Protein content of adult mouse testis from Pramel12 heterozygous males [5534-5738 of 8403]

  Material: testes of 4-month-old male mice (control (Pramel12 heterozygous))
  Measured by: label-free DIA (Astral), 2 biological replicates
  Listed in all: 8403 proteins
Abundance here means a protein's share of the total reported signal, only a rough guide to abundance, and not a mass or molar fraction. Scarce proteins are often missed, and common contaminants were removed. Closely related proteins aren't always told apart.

Gene,Protein name,Share (ppm),Found in
Znfx1,NFX1-type zinc finger-containing protein 1,19,2/2
Cnep1r1,Nuclear envelope phosphatase-regulatory subunit 1,19,2/2
Lyrm9,LYR motif-containing protein 9,19,2/2
Tfeb,Transcription factor EB,19,2/2
Mcee,"Methylmalonyl-CoA epimerase, mitochondrial",19,2/2
Ddx50,ATP-dependent RNA helicase DDX50,19,2/2
Mrps26,Small ribosomal subunit protein mS26,19,2/2
Retsat,"All-trans-retinol 13,14-reductase",19,2/2
LAC1_MOUSE,Ig lambda-1 chain C region,19,2/2
Lyrm1,LYR motif-containing protein 1,19,2/2
Serpina3n,Serine protease inhibitor A3N,19,2/2
Ess2,Splicing factor ESS-2 homolog,19,2/2
Rac2,Ras-related C3 botulinum toxin substrate 2,19,2/2
Kdm5b,Lysine-specific demethylase 5B,19,2/2
Ppm1l,Protein phosphatase 1L,19,2/2
Map2k5,Dual specificity mitogen-activated protein kinase kinase 5,19,2/2
Vamp7,Vesicle-associated membrane protein 7,19,2/2
Scaf8,SR-related and CTD-associated factor 8,19,2/2
Gid4,Glucose-induced degradation protein 4 homolog,19,2/2
Btd,Biotinidase,19,2/2
Ralgapa2,Ral GTPase-activating protein subunit alpha-2,19,2/2
Emg1,Ribosomal RNA small subunit methyltransferase NEP1,19,2/2
Ascc2,Activating signal cointegrator 1 complex subunit 2,19,2/2
Golga7,Golgin subfamily A member 7,19,2/2
Stag1,Cohesin subunit SA-1,19,2/2
Prkag1,5'-AMP-activated protein kinase subunit gamma-1,19,2/2
Bnip2,BCL2/adenovirus E1B 19 kDa protein-interacting protein 2,19,2/2
Nprl3,GATOR1 complex protein NPRL3,19,2/2
Bcar1,Breast cancer anti-estrogen resistance protein 1,19,2/2
Bacc1,BPTF-associated chromatin complex component 1,19,2/2
Washc2,WASH complex subunit 2,19,2/2
Ncor2,Nuclear receptor corepressor 2,19,2/2
Timm10,Mitochondrial import inner membrane translocase subunit Tim10,19,2/2
COA4,"Cytochrome c oxidase assembly factor 4 homolog, mitochondrial",19,2/2
Usp9y,Ubiquitin carboxyl-terminal hydrolase 9Y,19,2/2
Cldnd1,Claudin domain-containing protein 1,18,2/2
Kiz,Centrosomal protein kizuna,18,2/2
Hao2,2-Hydroxyacid oxidase 2,18,2/2
Actl10,Actin-like protein 10,18,2/2
Eapp,E2F-associated phosphoprotein,18,2/2
Uvrag,UV radiation resistance-associated protein,18,2/2
Ndel1,Nuclear distribution protein nudE-like 1,18,2/2
Pawr,PRKC apoptosis WT1 regulator protein,18,2/2
Grk2,Beta-adrenergic receptor kinase 1,18,2/2
Trmt11,tRNA (guanine(10)-N(2))-methyltransferase TRMT11,18,2/2
Trmt6,tRNA (adenine(58)-N(1))-methyltransferase non-catalytic subunit TRM6,18,2/2
Mrps14,Small ribosomal subunit protein uS14m,18,2/2
Cklf,Chemokine-like factor,18,2/2
Elavl2,ELAV-like protein 2,18,2/2
Myo5a,Unconventional myosin-Va,18,2/2
Naa10,N-alpha-acetyltransferase 10,18,2/2
Gspt2,Eukaryotic peptide chain release factor GTP-binding subunit ERF3B,18,2/2
Slc22a14,Solute carrier family 22 member 14,18,2/2
Hace1,E3 ubiquitin-protein ligase HACE1,18,2/2
Ttbk2,Tau-tubulin kinase 2,18,2/2
Flot2,Flotillin-2,18,2/2
Cnst,Consortin,18,2/2
Mpp1,55 kDa erythrocyte membrane protein,18,2/2
Pcif1,mRNA (2'-O-methyladenosine-N(6)-)-methyltransferase,18,2/2
Plekhg5,Pleckstrin homology domain-containing family G member 5,18,2/2
Btnl10,Butyrophilin-like protein 10,18,2/2
Rab33b,Ras-related protein Rab-33B,18,2/2
Nlrx1,NLR family member X1,18,2/2
Tns3,Tensin-3,18,2/2
Mtm1,Myotubularin,18,2/2
Ankar,Ankyrin and armadillo repeat-containing protein,18,2/2
Mtmr12,Myotubularin-related protein 12,18,2/2
Zdhhc4,Palmitoyltransferase ZDHHC4,18,2/2
Klhdc4,Kelch domain-containing protein 4,18,2/2
Phf14,PHD finger protein 14,18,2/2
Cby1,Protein chibby homolog 1,18,2/2
Fmnl2,Formin-like protein 2,18,2/2
Mrps30,Large ribosomal subunit protein mL65,18,2/2
Ccnb2,G2/mitotic-specific cyclin-B2,18,2/2
Mrpl58,Large ribosomal subunit protein mL62,18,2/2
Tmtc3,Protein O-mannosyl-transferase TMTC3,18,2/2
Mmel1,Membrane metallo-endopeptidase-like 1,18,2/2
Fads6,Fatty acid desaturase 6,18,2/2
Arhgap12,Rho GTPase-activating protein 12,18,2/2
Nat8f1,N-acetyltransferase 8F1,18,2/2
Spata32,Spermatogenesis-associated protein 32,18,2/2
Imp4,U3 small nucleolar ribonucleoprotein protein IMP4,18,2/2
Triap1,TP53-regulated inhibitor of apoptosis 1,18,2/2
Sptlc1,Serine palmitoyltransferase 1,18,2/2
Asb17,Ankyrin repeat and SOCS box protein 17,18,2/2
Pag1,Phosphoprotein associated with glycosphingolipid-enriched microdomains 1,18,2/2
Acacb,Acetyl-CoA carboxylase 2,18,2/2
Elmod2,ELMO domain-containing protein 2,18,2/2
Cmc1,COX assembly mitochondrial protein homolog,18,2/2
Abtb2,Ankyrin repeat and BTB/POZ domain-containing protein 2,18,2/2
Commd5,COMM domain-containing protein 5,18,2/2
Zbtb18,Zinc finger and BTB domain-containing protein 18,18,2/2
Wdr6,tRNA (34-2'-O)-methyltransferase regulator WDR6,18,2/2
Nlrp9c,"NACHT, LRR and PYD domains-containing protein 9C",18,2/2
Nexn,Nexilin,18,2/2
Lamc3,Laminin subunit gamma-3,18,2/2
Nol6,Nucleolar protein 6,18,2/2
Rsl1d1,Ribosomal L1 domain-containing protein 1,18,2/2
Taf8,Transcription initiation factor TFIID subunit 8,18,2/2
Snx17,Sorting nexin-17,18,2/2
Pip4p2,"Type 2 phosphatidylinositol 4,5-bisphosphate 4-phosphatase",18,2/2
Tcf25,Ribosome quality control complex subunit TCF25,18,2/2
Smim23,Small integral membrane protein 23,18,2/2
Cfap184,Cilia- and flagella-associated protein 184,18,2/2
Taf10,Transcription initiation factor TFIID subunit 10,18,2/2
Hycc1,Hyccin,18,2/2
Mrps35,Small ribosomal subunit protein mS35,18,2/2
Pak4,Serine/threonine-protein kinase PAK 4,18,2/2
Efcab14,EF-hand calcium-binding domain-containing protein 14,18,2/2
Dmd,Dystrophin,18,2/2
Tgfb1,Transforming growth factor beta-1 proprotein,18,2/2
Nf2,Merlin,18,2/2
Ccser2,Serine-rich coiled-coil domain-containing protein 2,18,2/2
Dnajc21,DnaJ homolog subfamily C member 21,18,2/2
CP046_MOUSE,Uncharacterized protein C16orf46 homolog,18,2/2
Ccdc157,Coiled-coil domain-containing protein 157,18,2/2
Ube3b,Ubiquitin-protein ligase E3B,18,2/2
Apob,Apolipoprotein B-100,18,2/2
Fnbp4,Formin-binding protein 4,18,2/2
Acsl4,Long-chain-fatty-acid--CoA ligase 4,18,2/2
Zyg11a,Protein zyg-11 homolog A,18,2/2
Tex19.1,Testis-expressed protein 19.1,18,2/2
Mapkapk3,MAP kinase-activated protein kinase 3,18,2/2
Commd4,COMM domain-containing protein 4,18,2/2
Hook3,Protein Hook homolog 3,18,2/2
Cdyl,Chromodomain Y-like protein,18,2/2
Washc1,WASH complex subunit 1,18,2/2
Aqp1,Aquaporin-1,18,2/2
Cep76,Centrosomal protein of 76 kDa,18,2/2
Alox5,Polyunsaturated fatty acid 5-lipoxygenase,18,1/2
Abcg2,Broad substrate specificity ATP-binding cassette transporter ABCG2,18,2/2
Mrpl3,Large ribosomal subunit protein uL3m,18,2/2
Cdc27,Cell division cycle protein 27 homolog,18,2/2
Spmap1,Sperm microtubule associated protein 1,18,2/2
Tnks1bp1,182 kDa tankyrase-1-binding protein,18,2/2
Rnasel,2-5A-dependent ribonuclease,18,2/2
Unc119b,Protein unc-119 homolog B,18,2/2
Spata31f1b,Spermatogenesis-associated protein 31F1B,18,2/2
Rec8,Meiotic recombination protein REC8 homolog,18,2/2
CE022_MOUSE,UPF0489 protein C5orf22 homolog,18,2/2
Ppfibp1,Liprin-beta-1,18,2/2
Tmem161b,Transmembrane protein 161B,18,2/2
Abca2,ATP-binding cassette sub-family A member 2,18,2/2
Gpat3,Glycerol-3-phosphate acyltransferase 3,18,2/2
Adck5,Uncharacterized aarF domain-containing protein kinase 5,18,2/2
Abcc3,ATP-binding cassette sub-family C member 3,18,2/2
Itfg1,T-cell immunomodulatory protein,18,2/2
Ehd3,EH domain-containing protein 3,18,2/2
Hs1bp3,HCLS1-binding protein 3,18,2/2
Dnmbp,Dynamin-binding protein,18,2/2
Pwp1,Periodic tryptophan protein 1 homolog,18,2/2
CS025_MOUSE,UPF0449 protein C19orf25 homolog,18,2/2
Serhl,Serine hydrolase-like protein,18,2/2
Usp16,Ubiquitin carboxyl-terminal hydrolase 16,18,2/2
Spata9,Spermatogenesis-associated protein 9,18,2/2
Cd55b,Complement decay-accelerating factor transmembrane isoform,18,2/2
Brd4,Bromodomain-containing protein 4,18,2/2
Uxs1,UDP-glucuronic acid decarboxylase 1,18,2/2
Dph6,Diphthine--ammonia ligase,18,2/2
Ptpn20,Tyrosine-protein phosphatase non-receptor type 20,18,2/2
Crtc1,CREB-regulated transcription coactivator 1,17,2/2
Stard5,StAR-related lipid transfer protein 5,17,2/2
Piga,Phosphatidylinositol N-acetylglucosaminyltransferase subunit A,17,2/2
Crtc3,CREB-regulated transcription coactivator 3,17,2/2
Rps6kb1,Ribosomal protein S6 kinase beta-1,17,2/2
Tle5,TLE family member 5,17,2/2
Lrif1,Ligand-dependent nuclear receptor-interacting factor 1,17,2/2
Kifc3,Kinesin-like protein KIFC3,17,2/2
Champ1,Chromosome alignment-maintaining phosphoprotein 1,17,2/2
Ogfod3,2-oxoglutarate and iron-dependent oxygenase domain-containing protein 3,17,2/2
Chd5,Chromodomain-helicase-DNA-binding protein 5,17,2/2
Plcg1,"1-phosphatidylinositol 4,5-bisphosphate phosphodiesterase gamma-1",17,2/2
Gins2,DNA replication complex GINS protein PSF2,17,2/2
Map4k4,Mitogen-activated protein kinase kinase kinase kinase 4,17,2/2
Slc35a2,UDP-galactose translocator,17,2/2
Nol11,Nucleolar protein 11,17,2/2
Il1rap,Interleukin-1 receptor accessory protein,17,2/2
Igkv12-41,Immunoglobulin kappa chain variable 12-41,17,2/2
Sec61a2,Protein transport protein Sec61 subunit alpha isoform 2,17,2/2
Ccdc9,Coiled-coil domain-containing protein 9,17,2/2
Mbnl3,Muscleblind-like protein 3,17,2/2
Liat1,Protein LIAT1,17,2/2
Glyctk,Glycerate kinase,17,2/2
Anapc10,Anaphase-promoting complex subunit 10,17,2/2
Nle1,Notchless protein homolog 1,17,2/2
Fam110a,Protein FAM110A,17,2/2
Rad54b,DNA repair and recombination protein RAD54B,17,2/2
Tbk1,Serine/threonine-protein kinase TBK1,17,2/2
Lgals3,Galectin-3,17,2/2
Itih5,Inter-alpha-trypsin inhibitor heavy chain H5,17,2/2
Tsnaxip1,Translin-associated factor X-interacting protein 1,17,2/2
Nob1,RNA-binding protein NOB1,17,2/2
Pcbd2,Pterin-4-alpha-carbinolamine dehydratase 2,17,2/2
Bloc1s5,Biogenesis of lysosome-related organelles complex 1 subunit 5,17,2/2
Cercam,Inactive glycosyltransferase 25 family member 3,17,2/2
Gpr89,Golgi pH regulator,17,2/2
Ptpn12,Tyrosine-protein phosphatase non-receptor type 12,17,2/2
Stpg1,O(6)-methylguanine-induced apoptosis 2,17,2/2
Mfn2,Mitofusin-2,17,2/2
Nudt7,Peroxisomal coenzyme A diphosphatase NUDT7,17,2/2
Chac2,Putative glutathione-specific gamma-glutamylcyclotransferase 2,17,2/2
KV3A1_MOUSE,Ig kappa chain V-III region PC 2880/PC 1229,17,2/2
Tmem131,Transmembrane protein 131,17,2/2
Kif5c,Kinesin heavy chain isoform 5C,17,2/2
Cep85l,Centrosomal protein of 85 kDa-like,17,2/2